## HNRNPD Heterogeneous nuclear ribonucleoprotein D in Cavia porcellus

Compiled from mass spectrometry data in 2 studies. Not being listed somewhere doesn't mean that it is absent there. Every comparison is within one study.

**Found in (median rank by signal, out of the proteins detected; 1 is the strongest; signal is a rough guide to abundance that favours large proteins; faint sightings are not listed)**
retina	no. 620 of 6600 (1 study)
choroid	no. 860 of 6700 (1 study)
cochlea	no. 440 of 1300 (1 study)
sclera	no. 970 of 6100 (1 study)